**Plasmodium falciparum PF3D7_0726500 Ubiquitin carboxyl-terminal hydrolase, putative**

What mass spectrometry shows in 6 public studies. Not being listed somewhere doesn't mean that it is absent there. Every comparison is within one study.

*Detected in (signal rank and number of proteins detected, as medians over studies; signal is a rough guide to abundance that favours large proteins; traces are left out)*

* gametocytes — no. 620 of 4300 (1 study)
* cultured cells — no. 810 of 3800 (2 studies, 500 to 1100)
* asexual blood stage (Plasmodium falciparum with Homo sapiens) — no. 1800 of 5900 (1 study)
* cultured cells (Plasmodium falciparum with Homo sapiens) — no. 1200 of 2500 (1 study)
* stage V gametocytes — no. 1300 of 2300 (1 study)

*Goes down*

* GD1 knockout vs wild type, day 5 — Plasmodium falciparum gametocytes in cultured human red blood cells — 1.5x (n=5)

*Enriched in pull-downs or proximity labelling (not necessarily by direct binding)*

* SPM3-BirA*-GFP pull-down vs parental control pull-down — streptavidin pull-downs from Plasmodium falciparum 3D7-iGP stage III gametocytes grown in human erythrocytes — 2x (n=3)